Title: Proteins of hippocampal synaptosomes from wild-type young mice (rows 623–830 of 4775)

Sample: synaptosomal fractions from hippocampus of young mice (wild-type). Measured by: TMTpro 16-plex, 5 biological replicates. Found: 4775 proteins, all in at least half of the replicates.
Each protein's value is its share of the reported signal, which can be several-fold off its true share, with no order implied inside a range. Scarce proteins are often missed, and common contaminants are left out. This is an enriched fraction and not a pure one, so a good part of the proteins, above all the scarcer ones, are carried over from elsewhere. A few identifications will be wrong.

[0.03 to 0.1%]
gene	protein
Abi1	Abl interactor 1
Abi2/Abi1	Abl interactor 2
Acadvl	Very long-chain specific acyl-CoA dehydrogenase, mitochondrial
Acot13	Acyl-coenzyme A thioesterase 13
Acsf2	Medium-chain acyl-CoA ligase ACSF2, mitochondrial
Acsl1	Long-chain-fatty-acid--CoA ligase 1
Adgrl1	Adhesion G protein-coupled receptor L1
Afdn	Afadin
Aifm1	Apoptosis-inducing factor 1, mitochondrial
Ak1	Adenylate kinase isoenzyme 1
Ak5	Adenylate kinase isoenzyme 5
Akr1a1	Aldo-keto reductase family 1 member A1
Anxa5	Annexin A5
Ap1g1	AP-1 complex subunit gamma-1
Apoe	Apolipoprotein E
Asrgl1	Isoaspartyl peptidase/L-asparaginase
Astn1	Astrotactin-1
Atp1a4/Atp1a3/Atp1a2	Sodium/potassium-transporting ATPase subunit alpha-4
Atp5f1d	ATP synthase F(1) complex subunit delta, mitochondrial
Brsk1/Brsk2	Serine/threonine-protein kinase BRSK1
C1qbp	Complement component 1 Q subcomponent-binding protein, mitochondrial
Ca2	Carbonic anhydrase 2
Cacna1e	Voltage-dependent R-type calcium channel subunit alpha-1E
Camk2d	Calcium/calmodulin-dependent protein kinase type II subunit delta
Capn5	Calpain-5
Cdh2	Cadherin-2
Cul3	Cullin-3
Cycs	Cytochrome c, somatic
Ddah1	N(G),N(G)-dimethylarginine dimethylaminohydrolase 1
Ddost	Dolichyl-diphosphooligosaccharide--protein glycosyltransferase 48 kDa subunit
Ddx1	ATP-dependent RNA helicase DDX1
Diras2	GTP-binding protein Di-Ras2
Dlgap2	Disks large-associated protein 2
Dnaja1	DnaJ homolog subfamily A member 1
Dnaja2	DnaJ homolog subfamily A member 2
Dnajc11	DnaJ homolog subfamily C member 11
Dock9	Dedicator of cytokinesis protein 9
Dpp10	Inactive dipeptidyl peptidase 10
Dstn	Destrin
Eea1	Early endosome antigen 1
Eif4a1	Eukaryotic initiation factor 4A-I
Eif4b	Eukaryotic translation initiation factor 4B
Elmo2/Elmo1	Engulfment and cell motility protein 2
Eps15l1	Epidermal growth factor receptor substrate 15-like 1
Faah	Fatty-acid amide hydrolase 1
Fbxo41	F-box only protein 41
Gabbr2	Gamma-aminobutyric acid type B receptor subunit 2
Gabra1	Gamma-aminobutyric acid receptor subunit alpha-1
Gad1	Glutamate decarboxylase 1
Gdap1l1	Ganglioside-induced differentiation-associated protein 1-like 1
Gfap	Glial fibrillary acidic protein
Gnb5	Guanine nucleotide-binding protein subunit beta-5
Gstm5	Glutathione S-transferase Mu 5
H1-4/H1-3	Histone H1.4
Hdlbp	Vigilin
Hepacam	Hepatic and glial cell adhesion molecule
Hmox2	Heme oxygenase 2
Hnrnpk	Heterogeneous nuclear ribonucleoprotein K
Itpka	Inositol-trisphosphate 3-kinase A
Kif1a	Kinesin-like protein KIF1A
Kif21a	Kinesin-like protein KIF21A
Klc1	Kinesin light chain 1
Lrrc59	Leucine-rich repeat-containing protein 59
Maoa	Amine oxidase [flavin-containing] A
Map4k4/Tnik/Mink1	Mitogen-activated protein kinase kinase kinase kinase 4
Mapk8ip3	C-Jun-amino-terminal kinase-interacting protein 3
Me3	NADP-dependent malic enzyme, mitochondrial
Mia3	Transport and Golgi organization protein 1 homolog
Micu3	Calcium uptake protein 3, mitochondrial
Mthfd1	C-1-tetrahydrofolate synthase, cytoplasmic
Mtx1	Metaxin-1
Myh11/Myh9	Myosin-11
Nars1	Asparagine--tRNA ligase, cytoplasmic
Ndrg3	Protein NDRG3
Ndufa12	NADH dehydrogenase [ubiquinone] 1 alpha subcomplex subunit 12
Ndufc2	NADH dehydrogenase [ubiquinone] 1 subunit C2
Nipsnap1	Protein NipSnap homolog 1
Nras/Kras	GTPase NRas
Nsfl1c	NSFL1 cofactor p47
Oat	Ornithine aminotransferase, mitochondrial
Ogt	UDP-N-acetylglucosamine--peptide N-acetylglucosaminyltransferase 110 kDa subunit
Pccb	Propionyl-CoA carboxylase beta chain, mitochondrial
Pck2	Phosphoenolpyruvate carboxykinase [GTP], mitochondrial
Pdcd6ip	Programmed cell death 6-interacting protein
Pdia6	Protein disulfide-isomerase A6
Pgam5	Serine/threonine-protein phosphatase PGAM5, mitochondrial
Phyhip	Phytanoyl-CoA hydroxylase-interacting protein
Pkp4	Plakophilin-4
Ppp1r12a	Protein phosphatase 1 regulatory subunit 12A
Ppp1r7	Protein phosphatase 1 regulatory subunit 7
Ppp2r5e	Serine/threonine-protein phosphatase 2A 56 kDa regulatory subunit epsilon isoform
Ppp5c	Serine/threonine-protein phosphatase 5
Prdx3	Thioredoxin-dependent peroxide reductase, mitochondrial
Prdx6	Peroxiredoxin-6
Prickle2	Prickle-like protein 2
Prkar2a	cAMP-dependent protein kinase type II-alpha regulatory subunit
Psma1	Proteasome subunit alpha type-1
Psmb5	Proteasome subunit beta type-5
Psmc1	26S proteasome regulatory subunit 4
Psmc2	26S proteasome regulatory subunit 7
Psmd2	26S proteasome non-ATPase regulatory subunit 2
Pura	Transcriptional activator protein Pur-alpha
Rab18	Ras-related protein Rab-18
Rab1b	Ras-related protein Rab-1B
Rab5c/Rab5a/Rab5b	Ras-related protein Rab-5C
Rac3/Rac1	Ras-related C3 botulinum toxin substrate 3
Rack1	Small ribosomal subunit protein RACK1
Rapgef4	Rap guanine nucleotide exchange factor 4
Rgs7	Regulator of G-protein signaling 7
Rplp0	Large ribosomal subunit protein uL10
Rps4x	Small ribosomal subunit protein eS4
Rufy3	Protein RUFY3
Sacm1l	Phosphatidylinositol-3-phosphatase SAC1
Scamp1	Secretory carrier-associated membrane protein 1
Sccpdh	Saccharopine dehydrogenase-like oxidoreductase
Septin11	Septin-11
Sfxn5	Sideroflexin-5
Sh3glb2	Endophilin-B2
Slc2a3	Solute carrier family 2, facilitated glucose transporter member 3
Slc32a1	Vesicular inhibitory amino acid transporter
Slc4a10	Sodium-driven chloride bicarbonate exchanger
Snph	Syntaphilin
Sod1	Superoxide dismutase [Cu-Zn]
Specc1	Cytospin-B
Srgap2	SLIT-ROBO Rho GTPase-activating protein 2
Stxbp5	Syntaxin-binding protein 5
Them4	Acyl-coenzyme A thioesterase THEM4
Thy1	Thy-1 membrane glycoprotein
Ube2o	(E3-independent) E2 ubiquitin-conjugating enzyme UBE2O
Ugp2	UTP--glucose-1-phosphate uridylyltransferase
Usp9x	Ubiquitin carboxyl-terminal hydrolase 9X
Vps13c	Intermembrane lipid transfer protein VPS13C
Vps26b	Vacuolar protein sorting-associated protein 26B
Wars1	Tryptophan--tRNA ligase, cytoplasmic

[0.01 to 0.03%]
gene name	protein name
Adam22	Disintegrin and metalloproteinase domain-containing protein 22
Adgrl3	Adhesion G protein-coupled receptor L3
Ahsa1	Activator of 90 kDa heat shock protein ATPase homolog 1
Ak3	GTP:AMP phosphotransferase AK3, mitochondrial
Akap12	A-kinase anchor protein 12
Apmap	Adipocyte plasma membrane-associated protein
Arhgap1	Rho GTPase-activating protein 1
Atp5mg	ATP synthase F(0) complex subunit g, mitochondrial
Atp6v0c	V-type proton ATPase 16 kDa proteolipid subunit c
Bcap31	B-cell receptor-associated protein 31
Cacna1a	Voltage-dependent P/Q-type calcium channel subunit alpha-1A
Cacnb1/Cacnb4/Cacnb3/…	Voltage-dependent L-type calcium channel subunit beta-1
Camk2g	Calcium/calmodulin-dependent protein kinase type II subunit gamma
Ccdc88a	Girdin
Clybl	Citramalyl-CoA lyase, mitochondrial
Cntnap2	Contactin-associated protein-like 2
Cpne7	Copine-7
Cyb5r3	NADH-cytochrome b5 reductase 3
Cyc1	Cytochrome c1, heme protein, mitochondrial
Dclk2	Serine/threonine-protein kinase DCLK2
Ddx3y/Ddx3x	ATP-dependent RNA helicase DDX3Y
Dock4	Dedicator of cytokinesis protein 4
Dync1i1	Cytoplasmic dynein 1 intermediate chain 1
Epn1	Epsin-1
Erc1	ELKS/Rab6-interacting/CAST family member 1
Exoc5	Exocyst complex component 5
Fech	Ferrochelatase, mitochondrial
Fkbp8	Peptidyl-prolyl cis-trans isomerase FKBP8
Glod4	Glyoxalase domain-containing protein 4
Gna13	Guanine nucleotide-binding protein subunit alpha-13
Gpd1l	Glycerol-3-phosphate dehydrogenase 1-like protein
Gripap1	GRIP1-associated protein 1
Hacd3	Very-long-chain (3R)-3-hydroxyacyl-CoA dehydratase 3
Hars1	Histidine--tRNA ligase, cytoplasmic
Hgs	Hepatocyte growth factor-regulated tyrosine kinase substrate
Hip1r	Huntingtin-interacting protein 1-related protein
Hnrnpu	Heterogeneous nuclear ribonucleoprotein U
Kctd16	BTB/POZ domain-containing protein KCTD16
Lrrc57	Leucine-rich repeat-containing protein 57
Mapre2	Microtubule-associated protein RP/EB family member 2
Mtx2	Metaxin-2
Ncan	Neurocan core protein
Ndufb5	NADH dehydrogenase [ubiquinone] 1 beta subcomplex subunit 5, mitochondrial
Ndufs7	NADH dehydrogenase [ubiquinone] iron-sulfur protein 7, mitochondrial
Necap1	Adaptin ear-binding coat-associated protein 1
Ngef	Ephexin-1
Nos1	Nitric oxide synthase 1
Nptx1	Neuronal pentraxin-1
Olfm1	Noelin
Pde1a/Pde1c/Pde1b	Dual specificity calcium/calmodulin-dependent 3',5'-cyclic nucleotide phosphodiesterase 1A
Ppm1e	Protein phosphatase 1E
Prrt2	Proline-rich transmembrane protein 2
Prxl2a	Peroxiredoxin-like 2A
Psma3	Proteasome subunit alpha type-3
Psma4	Proteasome subunit alpha type-4
Psma6	Proteasome subunit alpha type-6
Rab11b	Ras-related protein Rab-11B
Rab35	Ras-related protein Rab-35
Rab3gap1	Rab3 GTPase-activating protein catalytic subunit
Rap2b	Ras-related protein Rap-2b
Rhot1	Mitochondrial Rho GTPase 1
Rmdn3	Regulator of microtubule dynamics protein 3
Scrn1	Secernin-1
Sec31a/Actn1	Protein transport protein Sec31A
Septin4	Septin-4
Sfxn1/Sfxn3	Sideroflexin-1
Slc12a6/Slc12a5	Solute carrier family 12 member 6
Snap23/Snap25	Synaptosomal-associated protein 23
Sorbs2	Sorbin and SH3 domain-containing protein 2
Stip1	Stress-induced-phosphoprotein 1
Tenm2	Teneurin-2
Tnik/Mink1	Traf2 and NCK-interacting protein kinase
Tst	Thiosulfate sulfurtransferase
Vcam1	Vascular cell adhesion protein 1